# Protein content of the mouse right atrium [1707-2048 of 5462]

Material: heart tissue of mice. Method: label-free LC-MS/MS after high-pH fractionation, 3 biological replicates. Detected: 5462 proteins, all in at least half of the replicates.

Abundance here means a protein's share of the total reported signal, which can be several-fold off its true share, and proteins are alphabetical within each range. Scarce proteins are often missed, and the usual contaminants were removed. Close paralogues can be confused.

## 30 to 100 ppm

| Gene | Description |
| --- | --- |
| Aamdc | Mth938 domain-containing protein |
| Abcb7 | Iron-sulfur clusters transporter ABCB7, mitochondrial |
| Abhd10 | Palmitoyl-protein thioesterase ABHD10, mitochondrial |
| Ablim1 | actin-binding LIM protein 1 |
| Acaca | Acetyl-CoA carboxylase 1 |
| Acad11 | acyl-Coenzyme A dehydrogenase family, member 11 |
| Acbd3 | acyl-Coenzyme A binding domain containing 3 |
| Acot1 | Acyl-coenzyme A thioesterase 1 |
| Acta2/Actg2 | Actin, aortic smooth muscle |
| Add2 | Beta-adducin |
| Adipoq | Adiponectin |
| Afdn | Afadin |
| Agpat3 | 1-acyl-sn-glycerol-3-phosphate acyltransferase gamma |
| Akap1 | A-kinase anchor protein 1, mitochondrial |
| Akap9 | A kinase (PRKA) anchor protein (yotiao) 9 |
| Akt1 | RAC-alpha serine/threonine-protein kinase |
| Alox12 | Polyunsaturated fatty acid lipoxygenase ALOX12 |
| Anp32b | Acidic leucine-rich nuclear phosphoprotein 32 family member B |
| Ap1g1 | adaptor protein complex AP-1, gamma 1 subunit |
| Ap1m1 | AP-1 complex subunit mu-1 |
| Ap3b1 | AP-3 complex subunit beta-1 |
| Aprt | Adenine phosphoribosyltransferase |
| Arfgap1 | ADP-ribosylation factor GTPase-activating protein 1 |
| Arih1 | E3 ubiquitin-protein ligase ARIH1 |
| Aspn | Asporin |
| Atp1b3 | Sodium/potassium-transporting ATPase subunit beta-3 |
| Atp6v0a1 | V-type proton ATPase 116 kDa subunit a 1 |
| Atp6v1c1 | V-type proton ATPase subunit C 1 |
| Atp6v1e1 | V-type proton ATPase subunit E 1 |
| Atxn2l | Ataxin-2-like protein |
| Bicd2 | Protein bicaudal D homolog 2 |
| Btf3 | Transcription factor BTF3 |
| Bzw1 | eIF5-mimic protein 2 |
| C4bpa | C4b-binding protein |
| Cad | Multifunctional protein CAD |
| Camk1 | Calcium/calmodulin-dependent protein kinase type 1 |
| Capza1 | capping protein (actin filament) muscle Z-line, alpha 1 |
| Cav3 | Caveolin-3 |
| Cbx3 | chromobox 3 |
| Ccdc47 | PAT complex subunit CCDC47 |
| Cd47 | Leukocyte surface antigen CD47 |
| Cd9 | CD9 antigen |
| Cd93 | Complement component C1q receptor |
| Cdk5 | Cyclin-dependent kinase 5 |
| Celf2 | CUGBP Elav-like family member 2 |
| Cfp | Properdin |
| Chchd10 | coiled-coil-helix-coiled-coil-helix domain containing 10 |
| Clasp2 | CLIP associating protein 2 |
| Clic5 | Chloride intracellular channel protein 5 |
| Clpb | Mitochondrial disaggregase |
| Cmas | cytidine monophospho-N-acetylneuraminic acid synthetase |
| Cmc2 | COX assembly mitochondrial protein 2 homolog |
| Cmpk2 | UMP-CMP kinase 2, mitochondrial |
| Coa3 | Cytochrome c oxidase assembly factor 3 homolog, mitochondrial |
| Coa7 | Cytochrome c oxidase assembly factor 7 |
| Cope | Coatomer subunit epsilon |
| Copg2 | Coatomer subunit gamma-2 |
| Coq10a | coenzyme Q10 homolog A (yeast) |
| Cotl1 | Coactosin-like protein |
| Cpn1 | Carboxypeptidase N catalytic chain |
| Cpne1 | Copine-1 |
| Cspg4 | Chondroitin sulfate proteoglycan 4 |
| Ctbp2 | C-terminal-binding protein 2 |
| Ctps1 | CTP synthase 1 |
| Ctsa | Lysosomal protective protein |
| Cul2 | Cullin-2 |
| Cyb5r1 | NADH-cytochrome b5 reductase 1 |
| Cyfip1 | Cytoplasmic FMR1-interacting protein 1 |
| Daam1 | Disheveled-associated activator of morphogenesis 1 |
| Dab2 | disabled 2, mitogen-responsive phosphoprotein |
| Dbnl | Drebrin-like protein |
| Dcps | m7GpppX diphosphatase |
| Dctn3 | Dynactin subunit 3 |
| Dctn4 | Dynactin subunit 4 |
| Ddx17 | DEAD (Asp-Glu-Ala-Asp) box polypeptide 17 |
| Denr | Density-regulated protein |
| Dhodh | dihydroorotate dehydrogenase |
| Diaph1 | diaphanous homolog 1 (Drosophila) |
| Dip2c | DIP2 disco-interacting protein 2 homolog C (Drosophila) |
| Dmac2l | ATP synthase subunit s, mitochondrial |
| Dnaja1 | DnaJ homolog subfamily A member 1 |
| Dnajb11 | DnaJ homolog subfamily B member 11 |
| Dut | Deoxyuridine 5'-triphosphate nucleotidohydrolase |
| Dync1li2 | Cytoplasmic dynein 1 light intermediate chain 2 |
| Dynlrb1 | Dynein light chain roadblock-type 1 |
| Ece1 | Endothelin-converting enzyme 1 |
| Echdc2 | Enoyl-CoA hydratase domain-containing protein 2, mitochondrial |
| Edc4 | enhancer of mRNA decapping 4 |
| Eftud2 | elongation factor Tu GTP binding domain containing 2 |
| Eif2a | Eukaryotic translation initiation factor 2A |
| Eif3e | Eukaryotic translation initiation factor 3 subunit E |
| Eif4a3 | Eukaryotic initiation factor 4A-III |
| Eif5b | Eukaryotic translation initiation factor 5B |
| Emilin1 | EMILIN-1 |
| ENSMUSG00000031938 | Ester hydrolase C11orf54 homolog |
| Entpd1 | Ectonucleoside triphosphate diphosphohydrolase 1 |
| Epb41l3 | Band 4.1-like protein 3 |
| Erap1 | Endoplasmic reticulum aminopeptidase 1 |
| Erlin2 | Erlin-2 |
| Erp29 | Endoplasmic reticulum resident protein 29 |
| F12 | Coagulation factor XII |
| F13b | Coagulation factor XIII B chain |
| Fam210a | Protein FAM210A |
| Fbln2 | Fibulin-2 |
| Fdxr | NADPH:adrenodoxin oxidoreductase, mitochondrial |
| Fhod3 | FH1/FH2 domain-containing protein 3 |
| Flad1 | FAD synthase |
| Fus | RNA-binding protein FUS |
| Fxn | Frataxin, mitochondrial |
| G3bp2 | Ras GTPase-activating protein-binding protein 2 |
| Galk2 | galactokinase 2 |
| Galm | Galactose mutarotase |
| Gbf1 | Golgi-specific brefeldin A-resistance guanine nucleotide exchange factor 1 |
| Get3 | ATPase GET3 |
| Gfm2 | Ribosome-releasing factor 2, mitochondrial |
| Git1 | ARF GTPase-activating protein GIT1 |
| Gltp | Glycolipid transfer protein |
| Gm43302 | guanylate binding protein 6 |
| Golga5 | Golgin subfamily A member 5 |
| Gpcpd1 | Glycerophosphocholine phosphodiesterase GPCPD1 |
| Gphn | gephyrin |
| Gripap1 | GRIP1-associated protein 1 |
| Gsta3 | Glutathione S-transferase A3 |
| Gvin1 | Interferon-induced very large GTPase 1 |
| H2-D1 | H-2 class I histocompatibility antigen, D-B alpha chain |
| Hacd2 | Very-long-chain (3R)-3-hydroxyacyl-CoA dehydratase 2 |
| Hcfc1 | Host cell factor 1 |
| Hgs | HGF-regulated tyrosine kinase substrate |
| Hip1 | Huntingtin-interacting protein 1 |
| Hmgb2 | High mobility group protein B2 |
| Hnrnpdl | heterogeneous nuclear ribonucleoprotein D-like |
| Hnrnph2 | Heterogeneous nuclear ribonucleoprotein H2 |
| Hnrnpr | heterogeneous nuclear ribonucleoprotein R |
| Homer1 | Homer protein homolog 1 |
| Hook3 | Protein Hook homolog 3 |
| Hras | GTPase HRas |
| Hscb | HscB iron-sulfur cluster co-chaperone homolog (E. coli) |
| Hspb3 | Heat shock protein beta-3 |
| Ifit1 | Antiviral innate immune response effector IFIT1 |
| Igbp1 | Immunoglobulin-binding protein 1 |
| Il1rap | Interleukin-1 receptor accessory protein |
| Inpp5a | Inositol polyphosphate-5-phosphatase A |
| Irgm1 | Immunity-related GTPase family M protein 1 |
| Isca1 | Iron-sulfur cluster assembly 1 homolog, mitochondrial |
| Isyna1 | Inositol-3-phosphate synthase 1 |
| Kpna4 | karyopherin (importin) alpha 4 |
| Lamp2 | Lysosome-associated membrane glycoprotein 2 |
| Lamtor3 | Ragulator complex protein LAMTOR3 |
| Lbr | Delta(14)-sterol reductase LBR |
| Lhpp | Phospholysine phosphohistidine inorganic pyrophosphate phosphatase |
| Lypla2 | Acyl-protein thioesterase 2 |
| Lyrm4 | LYR motif-containing protein 4 |
| M6pr | Cation-dependent mannose-6-phosphate receptor |
| Map1b | Microtubule-associated protein 1B |
| Map3k20 | Mitogen-activated protein kinase kinase kinase 20 |
| Mapre3 | Microtubule-associated protein RP/EB family member 3 |
| Mat2b | Methionine adenosyltransferase 2 subunit beta |
| Mbl1 | mannose-binding lectin (protein A) 1 |
| Mcur1 | Mitochondrial calcium uniporter regulator 1 |
| Memo1 | mediator of cell motility 1 |
| Mesd | LRP chaperone MESD |
| Mfn2 | Mitofusin-2 |
| Mia3 | melanoma inhibitory activity 3 |
| Micos13 | MICOS complex subunit MIC13 |
| Mipep | Mitochondrial intermediate peptidase |
| Mmab | Corrinoid adenosyltransferase MMAB |
| Mmrn2 | Multimerin-2 |
| Mrpl1 | mitochondrial ribosomal protein L1 |
| Mrpl11 | Large ribosomal subunit protein uL11m |
| Mrpl22 | Large ribosomal subunit protein uL22m |
| Mrpl28 | Large ribosomal subunit protein bL28m |
| Mrpl3 | Large ribosomal subunit protein uL3m |
| Mrpl39 | Large ribosomal subunit protein mL39 |
| Mrpl41 | Large ribosomal subunit protein mL41 |
| Mrpl45 | Large ribosomal subunit protein mL45 |
| Mrpl46 | Large ribosomal subunit protein mL46 |
| Mrpl9 | Large ribosomal subunit protein bL9m |
| Mrps15 | Small ribosomal subunit protein uS15m |
| Mrps22 | Small ribosomal subunit protein mS22 |
| Mrps23 | Small ribosomal subunit protein mS23 |
| Mrps26 | Small ribosomal subunit protein mS26 |
| Mrps30 | Large ribosomal subunit protein mL65 |
| Mrps31 | Small ribosomal subunit protein mS31 |
| Mrps34 | Small ribosomal subunit protein mS34 |
| Mrps35 | mitochondrial ribosomal protein S35 |
| Mrps5 | Small ribosomal subunit protein uS5m |
| Mtch1 | Mitochondrial carrier homolog 1 |
| Mtdh | Protein LYRIC |
| Mtfp1 | Mitochondrial fission process protein 1 |
| Mtif2 | Translation initiation factor IF-2, mitochondrial |
| Mup10 | major urinary protein 10 |
| Mup20 | Major urinary protein 20 |
| Myh10 | Myosin-10 |
| Myh15 | myosin, heavy chain 15 |
| Myof | Myoferlin |
| Naalad2 | N-acetylated-alpha-linked acidic dipeptidase 2 |
| Nagk | N-acetyl-D-glucosamine kinase |
| Nap1l1 | nucleosome assembly protein 1-like 1 |
| Ndufaf1 | NADH dehydrogenase (ubiquinone) 1 alpha subcomplex, assembly factor 1 |
| Ndufaf3 | NADH dehydrogenase [ubiquinone] 1 alpha subcomplex assembly factor 3 |
| Ndufaf7 | Protein arginine methyltransferase NDUFAF7, mitochondrial |
| Niban1 | Protein Niban 1 |
| Nlrx1 | NLR family member X1 |
| Nme1 | Nucleoside diphosphate kinase A |
| Nmt1 | Glycylpeptide N-tetradecanoyltransferase 1 |
| Nptn | Neuroplastin |
| Nqo1 | NAD(P)H dehydrogenase [quinone] 1 |
| Nt5c2 | 5-nucleotidase, cytosolic II |
| Nudt3 | Diphosphoinositol polyphosphate phosphohydrolase 1 |
| Nup155 | Nuclear pore complex protein Nup155 |
| Ogt | UDP-N-acetylglucosamine--peptide N-acetylglucosaminyltransferase 110 kDa subunit |
| Opa3 | Optic atrophy 3 protein homolog |
| P4ha1 | Prolyl 4-hydroxylase subunit alpha-1 |
| Pam16 | Mitochondrial import inner membrane translocase subunit TIM16 |
| Parva | Alpha-parvin |
| Pcyox1 | Prenylcysteine oxidase 1 |
| Pcyt1a | Choline-phosphate cytidylyltransferase A |
| Pdxdc1 | Pyridoxal-dependent decarboxylase domain-containing protein 1 |
| Pepd | Xaa-Pro dipeptidase |
| Pex19 | Peroxisomal biogenesis factor 19 |
| Pfdn2 | Prefoldin subunit 2 |
| Pgrmc1 | Membrane-associated progesterone receptor component 1 |
| Phldb1 | Pleckstrin homology-like domain family B member 1 |
| Pin1 | Peptidyl-prolyl cis-trans isomerase NIMA-interacting 1 |
| Pitpnb | Phosphatidylinositol transfer protein beta isoform |
| Pklr | pyruvate kinase liver and red blood cell |
| Pm20d2 | Xaa-Arg dipeptidase |
| Pon3 | Serum paraoxonase/lactonase 3 |
| Ppic | Peptidyl-prolyl cis-trans isomerase C |
| Ppme1 | Protein phosphatase methylesterase 1 |
| Ppp1r12c | Protein phosphatase 1 regulatory subunit 12C |
| Ppp1r13l | RelA-associated inhibitor |
| Ppp3ca | Protein phosphatase 3 catalytic subunit alpha |
| Ppp6c | Serine/threonine-protein phosphatase 6 catalytic subunit |
| Preb | Guanine nucleotide-exchange factor SEC12 |
| Prepl | Prolyl endopeptidase-like |
| Prkca | protein kinase C, alpha |
| Prodh | Proline dehydrogenase 1, mitochondrial |
| Prorsd1 | Prolyl-tRNA synthetase associated domain-containing protein 1 |
| Prrc2c | Protein PRRC2C |
| Prune1 | Exopolyphosphatase PRUNE1 |
| Ptcd3 | Small ribosomal subunit protein mS39 |
| Ptpn13 | protein tyrosine phosphatase, non-receptor type 13 |
| Ptprm | protein tyrosine phosphatase, receptor type, M |
| Purb | Transcriptional regulator protein Pur-beta |
| Pxn | paxillin |
| Qki | KH domain-containing RNA-binding protein QKI |
| Qsox1 | Sulfhydryl oxidase 1 |
| Rab12 | RAB12, member RAS oncogene family |
| Rab3a | Ras-related protein Rab-3A |
| Rab8a | Ras-related protein Rab-8A |
| Rad23b | UV excision repair protein RAD23 homolog B |
| Rap1gds1 | Rap1 GTPase-GDP dissociation stimulator 1 |
| Rbbp9 | Serine hydrolase RBBP9 |
| Rbm3 | RNA binding motif protein 3 |
| Rbm38/Rbm24 | RNA-binding protein 38 |
| Rbp4 | retinol binding protein 4, plasma |
| Rbpms | RNA-binding protein with multiple splicing |
| Rhot2 | Mitochondrial Rho GTPase 2 |
| Rpl36a | Large ribosomal subunit protein eL42 |
| Rpl37a | Large ribosomal subunit protein eL43 |
| Rps15 | Small ribosomal subunit protein uS19 |
| Rras2 | Ras-related protein R-Ras2 |
| Rtn3 | Reticulon-3 |
| S100a4 | Protein S100-A4 |
| Sae1 | SUMO-activating enzyme subunit 1 |
| Scamp1 | Secretory carrier-associated membrane protein 1 |
| Scrn3 | Secernin-3 |
| Sec16a | Protein transport protein Sec16A |
| Sec24d | Sec24 related gene family, member D (S. cerevisiae) |
| Sf1 | Splicing factor 1 |
| Sf3b1 | splicing factor 3b, subunit 1 |
| Sf3b2 | Splicing factor 3B subunit 2 |
| Sf3b3 | Splicing factor 3B subunit 3 |
| Sgta | Small glutamine-rich tetratricopeptide repeat-containing protein alpha |
| Sh3bgrl3 | SH3 domain-binding glutamic acid-rich-like protein 3 |
| Sh3kbp1 | SH3 domain-containing kinase-binding protein 1 |
| Slc12a7 | Solute carrier family 12 member 7 |
| Slc25a1 | Tricarboxylate transport protein, mitochondrial |
| Slc25a22 | Mitochondrial glutamate carrier 1 |
| Slc27a1 | Long-chain fatty acid transport protein 1 |
| Smc1a | Structural maintenance of chromosomes protein 1A |
| Smc3 | Structural maintenance of chromosomes protein 3 |
| Snrpb/Snrpn | Small nuclear ribonucleoprotein-associated protein B |
| Snrpe | Small nuclear ribonucleoprotein E |
| Sntb2 | syntrophin, basic 2 |
| Snx1 | sorting nexin 1 |
| Snx12 | sorting nexin 12 |
| Sod3 | Extracellular superoxide dismutase [Cu-Zn] |
| Spart | Spartin |
| Spg7 | Mitochondrial inner membrane m-AAA protease component paraplegin |
| Spryd4 | SPRY domain-containing protein 4 |
| Srp54 | Signal recognition particle subunit SRP54 |
| Srp68 | Signal recognition particle subunit SRP68 |
| Srpra | Signal recognition particle receptor subunit alpha |
| Srsf7 | Serine/arginine-rich splicing factor 7 |
| Stat1 | signal transducer and activator of transcription 1 |
| Stk24 | Serine/threonine-protein kinase 24 |
| Stxbp1 | Syntaxin-binding protein 1 |
| Stxbp3 | Syntaxin-binding protein 3 |
| Supv3l1 | ATP-dependent RNA helicase SUPV3L1, mitochondrial |
| Syk | Tyrosine-protein kinase SYK |
| Sync | Syncoilin |
| Synm | Synemin |
| Synpo | Synaptopodin |
| Tacc2 | transforming, acidic coiled-coil containing protein 2 |
| Tbcb | Tubulin-folding cofactor B |
| Tfam | Transcription factor A, mitochondrial |
| Timm8a1 | Mitochondrial import inner membrane translocase subunit Tim8 A |
| Tjp2 | Tight junction protein 2 |
| Tkfc | Triokinase/FMN cyclase |
| Tmed9 | Transmembrane emp24 domain-containing protein 9 |
| Tmsb10 | Thymosin beta-10 |
| Tmx1 | Thioredoxin-related transmembrane protein 1 |
| Tnks1bp1 | 182 kDa tankyrase-1-binding protein |
| Tnpo1 | Transportin-1 |
| Tomm20 | Mitochondrial import receptor subunit TOM20 homolog |
| Tpd52 | tumor protein D52 |
| Trnt1 | CCA tRNA nucleotidyltransferase 1, mitochondrial |
| Tsg101 | Tumor susceptibility gene 101 protein |
| Tuba1a | Tubulin alpha-1A chain |
| Tubb2b | Tubulin beta-2B chain |
| Tubb6 | Tubulin beta-6 chain |
| Txndc12 | Thioredoxin domain-containing protein 12 |
| Uba2 | SUMO-activating enzyme subunit 2 |
| Uba6 | Ubiquitin-like modifier-activating enzyme 6 |
| Ubac1 | Ubiquitin-associated domain-containing protein 1 |
| Ube3a | Ubiquitin-protein ligase E3A |
| Ubl4a | Ubiquitin-like protein 4A |
| Ubqln2 | Ubiquilin-2 |
| Ubxn6 | UBX domain-containing protein 6 |
| Ufm1 | Ubiquitin-fold modifier 1 |
| Usp24 | ubiquitin specific peptidase 24 |
| Usp39 | Ubiquitin carboxyl-terminal hydrolase 39 |
| Usp47 | Ubiquitin carboxyl-terminal hydrolase 47 |
| Vamp3 | Vesicle-associated membrane protein 3 |
| Vasp | Vasodilator-stimulated phosphoprotein |
| Vps36 | Vacuolar protein-sorting-associated protein 36 |
| Vps41 | Vacuolar protein sorting-associated protein 41 homolog |
| Wnk1 | Serine/threonine-protein kinase WNK1 |
| Ykt6 | Synaptobrevin homolog YKT6 |
| Ythdf3 | YTH domain-containing family protein 3 |